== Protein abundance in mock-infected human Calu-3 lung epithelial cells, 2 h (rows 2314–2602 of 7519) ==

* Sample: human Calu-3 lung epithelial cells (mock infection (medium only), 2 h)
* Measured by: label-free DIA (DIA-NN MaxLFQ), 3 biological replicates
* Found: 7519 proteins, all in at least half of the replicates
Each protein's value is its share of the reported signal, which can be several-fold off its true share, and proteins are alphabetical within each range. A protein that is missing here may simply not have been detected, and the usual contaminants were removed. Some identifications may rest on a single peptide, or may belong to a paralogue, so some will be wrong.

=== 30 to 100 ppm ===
* AAK1 [Q2M2I8]
* AAMP [Q13685]
* AAR2 [Q9Y312]
* ABHD10 [Q9NUJ1]
* ACAP2 [Q15057]
* ACOT4 [Q8N9L9]
* ADPGK [Q9BRR6]
* AGO2 [Q9UKV8]
* AGPAT2 [O15120]
* AKR1C2 [P52895]
* ALDH1B1 [P30837]
* ANXA9 [O76027]
* AP1S3 [Q96PC3]
* APOL1 [O14791]
* APP [P05067]
* ARFGAP2 [E9PN48]
* ARL6IP4 [Q66PJ3]
* ARL8A [Q96BM9]
* ATP13A1 [Q9HD20]
* ATXN2 [Q99700]
* AUP1 [Q9Y679]
* AVL9 [Q8NBF6]
* BAIAP2L1 [Q9UHR4]
* BCAS2 [O75934]
* BCL2L1 [Q07817]
* BCL2L13 [Q9BXK5]
* BICD2 [Q8TD16]
* BIN1 [O00499]
* C11orf68 [Q9H3H3]
* C11orf98 [E9PRG8]
* CASP3 [P42574]
* CBFB [Q13951]
* CC2D1B [Q5T0F9]
* CCDC50 [Q8IVM0]
* CCN2 [P29279]
* CCS [O14618]
* CDC40 [O60508]
* CDIPT [O14735]
* CFAP20 [Q9Y6A4]
* CHDH [Q8NE62]
* CHP1 [Q99653]
* CIRBP [Q14011]
* CLPTM1L [G5E9Z2]
* CMBL [Q96DG6]
* COA7 [Q96BR5]
* COBL [O75128]
* COG5 [Q9UP83]
* COPS5 [Q92905]
* COQ9 [O75208]
* CREG1 [O75629]
* CRYBG1 [Q9Y4K1]
* CSTF1 [Q05048]
* CUL3 [Q13618]
* CZIB [Q9NWV4]
* DAG1 [Q14118]
* DDX50 [Q9BQ39]
* DDX54 [Q8TDD1]
* DDX56 [Q9NY93]
* DHFR [P00374]
* DHX38 [Q92620]
* DIDO1 [Q9BTC0]
* DNAJB4 [Q9UDY4]
* DNAJC11 [Q9NVH1]
* DNAJC13 [O75165]
* DPYSL3 [Q14195]
* ECHDC1 [Q9NTX5]
* EIF2B1 [Q14232]
* EIF2B4 [Q9UI10]
* EMC4 [Q5J8M3]
* ENO2 [P09104]
* EPS15 [P42566]
* ESRP1 [Q6NXG1]
* FADD [Q13158]
* FAM241A [Q8N8J7]
* FAM83H [Q6ZRV2]
* FBXL18 [Q96ME1]
* FIS1 [Q9Y3D6]
* FKBP8 [Q14318]
* FMR1 [Q06787]
* FNDC3B [Q53EP0]
* FOXK1 [P85037]
* FRYL [O94915]
* FTL [P02792]
* GABRP [O00591]
* GALM [Q96C23]
* GALNT1 [Q10472]
* GALNT12 [Q8IXK2]
* GALNT5 [Q7Z7M9]
* GBP2 [P32456]
* GCDH [Q92947]
* GLDC [P23378]
* GLYR1 [Q49A26]
* GNAI2 [P04899]
* GOSR1 [O95249]
* GPR18 [Q14330]
* GPX4 [P36969]
* GTPBP1 [O00178]
* HCCS [P53701]
* HLA-B [P01889]
* HMGXB3 [Q12766]
* HPCAL1 [P37235]
* HSP90AB4P [Q58FF6]
* HSPA13 [P48723]
* HSPA14 [Q0VDF9]
* IFIT3 [O14879]
* IFT27 [Q9BW83]
* ILK [Q13418]
* IMPA1 [P29218]
* IPO5 [O00410]
* ISLR [O14498]
* KIF2A [O00139]
* KLC1 [Q07866]
* KPNA4 [O00629]
* LAMA5 [O15230]
* LCMT1 [Q9UIC8]
* LDLR [P01130]
* LLGL2 [Q6P1M3]
* LNPK [Q9C0E8]
* LRP8 [Q14114]
* LSM6 [P62312]
* MAP3K3 [Q99759]
* MAPK14 [Q16539]
* MBTPS1 [Q14703]
* MECP2 [P51608]
* MED14 [O60244]
* MET [P08581]
* MIX23 [Q4VC31]
* MPDU1 [O75352]
* MPG [P29372]
* MRE11 [P49959]
* MRPL17 [Q9NRX2]
* MRPL43 [Q8N983]
* MRPL48 [Q96GC5]
* MRPL49 [Q13405]
* MRPS10 [P82664]
* MRPS2 [Q9Y399]
* MRPS31 [Q92665]
* MRPS33 [Q9Y291]
* MRPS9 [P82933]
* MT-ND6 [P03923]
* MTHFD1L [Q6UB35]
* MTMR1 [Q13613]
* MTPAP [Q9NVV4]
* MTX1 [Q13505]
* MVK [Q03426]
* MYO18A [Q92614]
* NAA35 [Q5VZE5]
* NDUFA12 [Q9UI09]
* NDUFB1 [O75438]
* NDUFB9 [Q9Y6M9]
* NECAP2 [Q9NVZ3]
* NELFCD [Q8IXH7]
* NFS1 [Q9Y697]
* NFYB [P25208]
* NHSL3 [Q9P206]
* NIF3L1 [Q9GZT8]
* NIFK [Q9BYG3]
* NIT1 [Q86X76]
* NOB1 [Q9ULX3]
* NOL10 [Q9BSC4]
* NT5C3A [Q9H0P0]
* NT5DC2 [Q9H857]
* NUBP2 [Q9Y5Y2]
* NUDT19 [A8MXV4]
* NUFIP2 [Q7Z417]
* NUP107 [P57740]
* NUP155 [O75694]
* NUP160 [Q12769]
* NUP214 [P35658]
* NUP37 [Q8NFH4]
* NUP88 [Q99567]
* ORMDL3 [Q8N138]
* OSBPL2 [Q9H1P3]
* OSTF1 [Q92882]
* OXA1L [Q15070]
* PAPSS2 [O95340]
* PARN [O95453]
* PCYT2 [Q99447]
* PDZD11 [Q5EBL8]
* PHF6 [Q8IWS0]
* PIGK [Q92643]
* PIGU [Q9H490]
* PLAA [Q9Y263]
* PLEKHA5 [Q9HAU0]
* PLGRKT [Q9HBL7]
* PLOD1 [Q02809]
* PM20D2 [Q8IYS1]
* PMPCA [Q10713]
* PNKP [Q96T60]
* POLDIP2 [Q9Y2S7]
* POLDIP3 [Q9BY77]
* POLR1B [Q9H9Y6]
* POLR1F [Q3B726]
* POLR2F [P61218]
* PPIL3 [Q9H2H8]
* PPP4C [P60510]
* PPP4R1 [Q8TF05]
* PRPS2 [P11908]
* PTCD3 [B8ZZQ4]
* PTK2 [Q05397]
* PTMS [P20962]
* PXN [P49023]
* PYGL [P06737]
* QKI [Q96PU8]
* RAB27B [O00194]
* RAB3GAP2 [Q9H2M9]
* RABIF [P47224]
* RAD50 [Q92878]
* RARRES1 [P49788]
* RBM22 [Q9NW64]
* RBM27 [Q9P2N5]
* RFC4 [P35249]
* RPA1 [P27694]
* RPA3 [P35244]
* RRP1 [P56182]
* RTL5 [Q5HYW3]
* SART1 [O43290]
* SEC23IP [Q9Y6Y8]
* SEC61G [P60059]
* SERPING1 [P05155]
* SF3B6 [Q9Y3B4]
* SH3GLB1 [Q9Y371]
* SHTN1 [A0MZ66]
* SKIC2 [Q15477]
* SLC13A5 [I3L4X6]
* SLC16A3 [O15427]
* SLC25A12 [O75746]
* SLC25A13 [Q9UJS0]
* SLC2A4RG [Q9NR83]
* SLC30A1 [Q9Y6M5]
* SLK [Q9H2G2]
* SLTM [Q9NWH9]
* SMU1 [Q2TAY7]
* SNAP23 [O00161]
* SNCA [P37840]
* SNX27 [Q96L92]
* SNX5 [Q9Y5X3]
* SPRYD4 [Q8WW59]
* SRPK1 [Q96SB4]
* SSH3 [Q8TE77]
* STAT6 [P42226]
* STUB1 [Q9UNE7]
* SUN1 [O94901]
* SUPV3L1 [Q8IYB8]
* TACC1 [E5RFM9]
* TARS2 [Q9BW92]
* TAX1BP1 [Q86VP1]
* TAX1BP3 [O14907]
* TBCC [Q15814]
* TBL2 [Q9Y4P3]
* TBXAS1 [P24557]
* THOC6 [Q86W42]
* TIA1 [P31483]
* TJAP1 [Q5JTD0]
* TMBIM1 [Q969X1]
* TMEM14C [Q9P0S9]
* TMEM63A [O94886]
* TMF1 [P82094]
* TRIP10 [Q15642]
* TRUB1 [Q8WWH5]
* TTYH3 [Q9C0H2]
* UBAP1 [Q9NZ09]
* UBE2A [P49459]
* UBE2C [O00762]
* UCHL3 [P15374]
* USP11 [P51784]
* USP21 [Q9UK80]
* UTP14A [Q9BVJ6]
* UTP4 [Q969X6]
* VMP1 [Q96GC9]
* VPS13C [Q709C8]
* VPS45 [Q9NRW7]
* VWA8 [A3KMH1]
* WASF2 [Q9Y6W5]
* WASHC3 [Q9Y3C0]
* WASHC5 [Q12768]
* WBP2NL [F8WCF8]
* WDR33 [Q9C0J8]
* WDR5 [P61964]
* WDR55 [Q9H6Y2]
* XPO6 [Q96QU8]
* XRCC1 [F5H8D7]
* XRN2 [Q9H0D6]
* YTHDF2 [Q9Y5A9]
* ZC3H11A [O75152]
* ZC3H14 [Q6PJT7]
* ZC3H3 [Q8IXZ2]
* ZCCHC8 [Q6NZY4]
* ZFR [Q96KR1]